# VPS25, Vacuolar protein-sorting-associated protein 25, Homo sapiens (entries 1 to 225 of 677)

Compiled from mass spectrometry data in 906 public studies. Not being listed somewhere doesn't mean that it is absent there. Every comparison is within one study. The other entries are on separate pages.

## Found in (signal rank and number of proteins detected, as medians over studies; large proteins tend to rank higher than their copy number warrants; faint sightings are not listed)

• hepatic progenitor cells: rank 420 of 3400 (1 study)
• iPSC-derived dopaminergic neurons: rank 890 of 8800 (1 study)
• skin organoid epidermis: rank 920 of 7100 (1 study)
• H460 cells: rank 980 of 6500 (1 study)
• cultured adipocytes: rank 940 of 6000 (1 study)
• microglia: rank 1100 of 7200 (1 study)
• hepatocyte-like cells: rank 750 of 3300 (1 study)
• bronchoalveolar lavage fluid: rank 910 of 4600 (1 study)
• pancreatic stellate cells: rank 910 of 4200 (1 study)
• subcutaneous adipose tissue: rank 1000 of 4800 (2 studies, 630 to 1400)
• leukemic stem/progenitor cells: rank 1300 of 7800 (1 study)
• HEK293 Flp-In cells: rank 1400 of 8400 (1 study)
• SKM-1 cells: rank 1200 of 6000 (1 study)
• SW1463 cells: rank 1400 of 8600 (1 study)
• mobilized peripheral blood CD34+ cells: rank 1400 of 8300 (1 study)
• OCI cells: rank 820 of 2900 (1 study)
• Merkel cell carcinoma xenograft tumor (Homo sapiens with Mus musculus): rank 1600 of 11000 (1 study)
• NCI-H660 cells: rank 1500 of 9500 (1 study)
• rectal cancer: rank 1000 of 4000 (1 study)
• vertebra bone marrow: rank 1200 of 5400 (1 study)
• hESC-derived organoids: rank 1400 of 7200 (1 study)
• trophectoderm-like cells: rank 1500 of 8600 (1 study)
• pancreatic islets: rank 1300 of 5800 (2 studies, 1200 to 1300)
• ocular surface: rank 670 of 1600 (1 study)
• blastocyst: rank 1300 of 5800 (1 study)
• iPSC-derived macrophages: rank 1200 of 5300 (3 studies, 1200 to 1900)
• NBL-S cells: rank 1100 of 3900 (1 study)
• MOLM-13 cells: rank 1500 of 7600 (2 studies, 1100 to 1900)
• 2-cell embryo: rank 1400 of 6100 (1 study)
• primary hepatocytes: rank 1300 of 5400 (2 studies)
• A2780 cells: rank 1400 of 6100 (4 studies, 1100 to 1700)
• lymphoma cell lines: rank 1700 of 9100 (1 study)
• germinal vesicle oocytes: rank 1400 of 6000 (1 study)
• iPSC-derived midbrain dopaminergic neurons: rank 1500 of 6800 (2 studies, 800 to 2100)
• colon goblet cells: rank 1500 of 6800 (1 study)
• BT-474 cells: rank 1400 of 5800 (4 studies, 1100 to 1600)
• stem cell-derived islets: rank 1200 of 4700 (1 study)
• neural stem cells: rank 1700 of 8400 (2 studies, 1500 to 1800)
• Jurkat cells: rank 1500 of 6200 (17 studies, middle half 920 to 1900)
• QH cells: rank 1100 of 3500 (1 study)
• Flp-In 293 cells: rank 1600 of 7700 (1 study)
• ML-2 cells: rank 1400 of 5800 (1 study)
• pancreatic cancer cells: rank 1600 of 7000 (2 studies, 1500 to 1700)
• T-ALL cells: rank 1300 of 4800 (2 studies, 1200 to 1400)
• 22Rv1 cells: rank 1500 of 6000 (5 studies, 630 to 2900)
• tear fluid: rank 1100 of 3000 (5 studies, 860 to 1600)
• interventricular septum: rank 1400 of 5400 (1 study)
• iPSC-derived microglia: rank 1600 of 6500 (3 studies, 1400 to 3400)
• blood: rank 1200 of 3400 (1 study)
• GP2d cells: rank 1600 of 6200 (1 study)
• THP-1 cells: rank 1400 of 5100 (15 studies, middle half 1300 to 1800)
• pelvis bone marrow: rank 1500 of 5500 (1 study)
• OPM-2 cells: rank 1800 of 8100 (1 study)
• MEG-01 cells: rank 1700 of 7300 (2 studies, 1600 to 1800)
• EGI-1 cells: rank 1500 of 5800 (1 study)
• KURAMOCHI cells: rank 1400 of 5100 (1 study)
• NCI-H23 cells: rank 1600 of 6100 (2 studies, 1500 to 1700)
• EOL-1 cells: rank 1600 of 5900 (1 study)
• melanoma: rank 1700 of 7300 (3 studies, 960 to 2000)
• patient-derived tumoroids: rank 1700 of 6600 (1 study)
• SK-MEL-2 cells: rank 1900 of 8000 (1 study)
• LP-1 cells: rank 1900 of 8100 (1 study)
• SEM cells: rank 1900 of 8100 (1 study)
• H1299 cells: rank 1800 of 7500 (2 studies, 1600 to 2100)
• MV4-11 cells: rank 1700 of 6300 (6 studies, 1200 to 2400)
• colon organoids: rank 1800 of 7500 (1 study)
• transplanted colon organoids: rank 1400 of 4700 (1 study)
• red blood cells: rank 650 of 930 (1 study)
• liver metastasis: rank 1800 of 7000 (1 study)
• HL-60 cells: rank 1600 of 5700 (3 studies, 1400 to 2600)
• MCF7-TR cells: rank 1200 of 3100 (1 study)
• B cells: rank 960 of 2000 (1 study)
• NIH:OVCAR-3 cells: rank 1500 of 4900 (1 study)
• kidney: rank 1400 of 4200 (4 studies, 1100 to 3000)
• medulloblastoma tumor: rank 2000 of 8300 (1 study)
• Caco-2 cells: rank 1500 of 4900 (6 studies, 410 to 2300)
• BE(2)-C cells: rank 1600 of 5400 (2 studies, 1300 to 2000)
• heart left ventricle: rank 1600 of 5500 (3 studies, 1600 to 1800)
• MM6 cells: rank 1700 of 5900 (1 study)
• SK-MEL-147 cells: rank 2000 of 8000 (1 study)
• LX-2 cells: rank 1900 of 7300 (2 studies, 1500 to 2300)
• PLB-985 cells: rank 1700 of 5900 (1 study)
• iPSC-derived neurons: rank 1900 of 6900 (5 studies, 1300 to 4500)
• JHOC-5 cells: rank 1900 of 6900 (2 studies, 1100 to 2600)
• esophagus: rank 1700 of 5800 (3 studies, 520 to 2000)
• iPSC-derived cardiomyocytes: rank 1800 of 6100 (6 studies, 1100 to 3700)
• neural progenitor cells: rank 1900 of 7300 (3 studies, 1900 to 2400)
• THP-1 macrophages: rank 1600 of 4900 (7 studies, 1000 to 4100)
• SaOS-2 cells: rank 1900 of 7000 (1 study)
• peripheral blood mononuclear cells: rank 1800 of 6100 (4 studies, 1200 to 2700)
• choroid plexus organoids: rank 1800 of 6300 (1 study)
• MDA-MB-231-LM2 cells: rank 1700 of 5600 (1 study)
• cardiac organoids: rank 1700 of 5200 (2 studies, 1500 to 1900)
• skin tumor: rank 1900 of 6500 (1 study)
• MFM223 and MDA-MB-231 cells: rank 1900 of 6900 (1 study)
• 293T cells (Homo sapiens with Severe acute respiratory syndrome coronavirus 2): rank 2000 of 7600 (1 study)
• PL-21 cells: rank 1800 of 5700 (1 study)
• SIG-M5 cells: rank 1800 of 5800 (1 study)
• Huh1 cells: rank 1800 of 5900 (2 studies, 1500 to 2000)
• T cells: rank 1200 of 2900 (4 studies, 1000 to 3100)
• 293T cells: rank 2000 of 7600 (1 study)
• iPSC-derived myoblasts: rank 1800 of 5700 (1 study)
• pancreatic tumor: rank 2100 of 8200 (2 studies, 2000 to 2300)
• BJ fibroblasts: rank 1200 of 2500 (1 study)
• platelets: rank 1400 of 3500 (4 studies, 1200 to 1700)
• jejunal mucosa: rank 1900 of 6400 (1 study)
• skeletal muscle fibers: rank 1100 of 2300 (2 studies, 770 to 1500)
• BLM cells: rank 2100 of 7700 (1 study)
• HMy2.C1R cells: rank 2100 of 7700 (1 study)
• carotid artery: rank 1100 of 2200 (1 study)
• occipital artery: rank 1600 of 4200 (1 study)
• iPSC-derived endothelial cells: rank 2000 of 6700 (1 study)
• RS4;11 cells: rank 1800 of 5800 (1 study)
• Mono-Mac-6 cells: rank 1900 of 6000 (1 study)
• luminal progenitor cells: rank 1800 of 5800 (1 study)
• jejunal enterocytes: rank 1900 of 6200 (1 study)
• iPSC-derived cardiac cells: rank 2000 of 6800 (1 study)
• intestinal epithelial cell monolayers: rank 1800 of 5500 (1 study)
• left ventricle: rank 1700 of 5000 (5 studies, 1300 to 2400)
• OMM2.5 cells: rank 1400 of 3400 (1 study)
• colorectal adenoma: rank 1700 of 5200 (2 studies, 1600 to 1900)
• aortic endothelial cells: rank 2200 of 8600 (1 study)
• neutrophils: rank 1300 of 3000 (4 studies, 850 to 1900)
• T47D cells: rank 1700 of 5200 (6 studies, 1300 to 2100)
• cartilage chondrocytes: rank 1300 of 3100 (1 study)
• WM239A cells: rank 2100 of 7200 (1 study)
• ES-2 cells: rank 1700 of 4800 (1 study)
• IMR-90 cells: rank 2100 of 7500 (1 study)
• articular chondrocytes: rank 2100 of 7200 (1 study)
• RMG-1 cells: rank 1200 of 2500 (1 study)
• CD8+ CAR-T cells: rank 1900 of 6400 (1 study)
• double-positive cells: rank 1900 of 5800 (1 study)
• HT-29 cells: rank 2200 of 8300 (4 studies, 1800 to 3900)
• T-REx-293 cells: rank 2100 of 7100 (2 studies, 2000 to 2100)
• SUM159PT cells: rank 1800 of 5600 (3 studies, 1700 to 2800)
• Calu-3 cells (Homo sapiens with Severe acute respiratory syndrome coronavirus 2): rank 2100 of 7400 (4 studies, 1500 to 3500)
• lung: rank 1900 of 5800 (5 studies, 1600 to 3300)
• SW620 cells: rank 2000 of 6800 (3 studies, 1500 to 3500)
• exocrine pancreas: rank 1900 of 5800 (2 studies, 1100 to 2600)
• jejunal enteroids: rank 2000 of 6700 (1 study)
• HEK293T cells: rank 1900 of 5800 (33 studies, middle half 1700 to 2400)
• prostate cancer organoids: rank 2100 of 7100 (1 study)
• temporal artery: rank 1600 of 4200 (1 study)
• left atrium: rank 1800 of 5300 (1 study)
• kidney endothelial cells: rank 2300 of 8500 (1 study)
• epidermis: rank 1300 of 2600 (1 study)
• SH-SY5Y cells: rank 2200 of 7500 (13 studies, middle half 1800 to 3100)
• anterior lens capsule: rank 1900 of 5500 (1 study)
• brain endothelial cells: rank 2300 of 8500 (1 study)
• OCI-AML2 cells: rank 1800 of 5200 (2 studies, 1400 to 2300)
• medulloblastoma: rank 2200 of 7700 (2 studies, 2000 to 2500)
• MelJuSo cells: rank 2100 of 6700 (1 study)
• Calu-3 cells: rank 2200 of 7400 (2 studies, 1700 to 2700)
• kidney cortex: rank 1700 of 4600 (2 studies, 1500 to 2000)
• A431 cells: rank 2300 of 7900 (3 studies, 2200 to 4500)
• neurons: rank 1900 of 5800 (1 study)
• femoral artery: rank 1500 of 3600 (1 study)
• RERF-LC-KJ cells: rank 1500 of 3300 (1 study)
• THP-1 cells (Homo sapiens with Mycobacterium marinum): rank 1400 of 3100 (1 study)
• colorectal cancer organoids: rank 2000 of 6200 (3 studies, 2000 to 3600)
• Kasumi-1 cells: rank 1700 of 4500 (3 studies, 1600 to 2700)
• NLF cells: rank 1600 of 3600 (1 study)
• SK-OV-3 cells: rank 1800 of 4900 (2 studies, 1500 to 2100)
• BT-549 cells: rank 2200 of 7000 (3 studies, 1700 to 3800)
• ME-1 cells: rank 2000 of 5800 (1 study)
• HEL92.1.7 cells: rank 2000 of 5800 (1 study)
• PC-3 cells: rank 2200 of 7200 (6 studies, 1500 to 4300)
• IGROV1 cells: rank 1900 of 5200 (1 study)
• U1 cells (Homo sapiens with Human immunodeficiency virus 1): rank 2100 of 6400 (1 study)
• GSC456 glioblastoma stem cells: rank 2200 of 7000 (1 study)
• ChiPS4 cells: rank 1600 of 3900 (1 study)
• CD4+ CAR-T cells: rank 1900 of 5100 (1 study)
• OV81.2 cells: rank 2300 of 7200 (1 study)
• CD8+ T cells: rank 1500 of 2900 (1 study)
• KG-1 cells: rank 2100 of 6000 (1 study)
• monocyte-derived macrophages: rank 2000 of 5700 (6 studies, 1300 to 2800)
• brain organoids (Homo sapiens with Oropouche virus): rank 2000 of 5200 (1 study)
• low-density neutrophils: rank 1500 of 3100 (1 study)
• MKL-1 cells (Homo sapiens with Merkel cell polyomavirus): rank 1700 of 3900 (1 study)
• OVCAR-8 cells: rank 2200 of 6300 (2 studies, 1100 to 3300)
• blood outgrowth endothelial cells: rank 2500 of 8300 (1 study)
• adipocytes: rank 1700 of 3700 (2 studies, 1300 to 2000)
• liver endothelial cells: rank 2500 of 8400 (1 study)
• cardiac endothelial cells: rank 2500 of 8400 (1 study)
• cerebral organoids: rank 2100 of 5700 (8 studies, middle half 1500 to 3000)
• EA.hy926 cells: rank 2400 of 7900 (2 studies, 2200 to 2700)
• NCI-H1975 cells: rank 2500 of 7900 (1 study)
• blood neutrophils: rank 1700 of 4000 (7 studies, 1100 to 2100)
• type 2 skeletal muscle fibers: rank 1200 of 1900 (1 study)
• lung endothelial cells: rank 2600 of 8500 (1 study)
• DAOY cells: rank 2100 of 5900 (2 studies, 2100 to 2200)
• telencephalic organoids: rank 2100 of 5900 (1 study)
• UM-UC-3 cells: rank 1800 of 4100 (2 studies, 1600 to 2000)
• Ewing sarcoma xenograft tumors (Homo sapiens with Mus musculus): rank 2100 of 5600 (1 study)
• SK-MEL-28 cells: rank 2900 of 11000 (1 study)
• induced neurons: rank 2500 of 7600 (3 studies, 1200 to 2900)
• brown adipocytes: rank 1600 of 3100 (1 study)
• KM12C cells: rank 2300 of 6800 (1 study)
• colon: rank 1900 of 4400 (3 studies, 1700 to 2500)
• endothelial colony forming cells: rank 2600 of 8300 (1 study)
• HEK293 cells: rank 2400 of 7000 (34 studies, middle half 1900 to 2900)
• ACH-3P cells: rank 1400 of 2600 (1 study)
• granulosa cells: rank 2200 of 5700 (1 study)
• SET-2 cells: rank 2200 of 5900 (1 study)
• Huh7 xenograft tumor (Homo sapiens with Mus musculus): rank 1900 of 4400 (1 study)
• iPSC-derived cardiomyocyte differentiation culture: rank 1900 of 4400 (1 study)
• pelvis: rank 2100 of 5400 (1 study)
• Caco-2 cells (Homo sapiens with Severe acute respiratory syndrome coronavirus 2): rank 2000 of 5100 (4 studies, 1700 to 2900)
• HEL cells: rank 2100 of 5500 (1 study)
• skull bone marrow: rank 1900 of 4300 (1 study)
• BxPC-3 cells: rank 1700 of 3400 (2 studies, 1600 to 1700)
• LS174T cells: rank 2200 of 6000 (1 study)
• HCT-15 cells: rank 2200 of 5900 (2 studies, 1700 to 2700)
• exocrine pancreas parenchyma: rank 2200 of 5900 (1 study)
• placenta barrier model: rank 2400 of 7000 (1 study)
• OECM-1 cells: rank 2400 of 6700 (1 study)
• vertebra: rank 2200 of 5700 (1 study)
• SQ20B cells: rank 1700 of 3200 (1 study)
• hepatocytes: rank 1900 of 4300 (6 studies, 1600 to 2900)
• A549 cells (Homo sapiens with Severe acute respiratory syndrome coronavirus 2): rank 2000 of 4500 (3 studies, 1700 to 3700)
• skin fibroblasts: rank 2100 of 5100 (4 studies, 1100 to 5000)
• breast: rank 2500 of 7300 (1 study)
• pancreas: rank 2300 of 6200 (3 studies, 2100 to 3000)
• monocytes: rank 1600 of 3100 (2 studies, 980 to 2300)
• OE33 cells: rank 2000 of 4600 (2 studies, 1100 to 2800)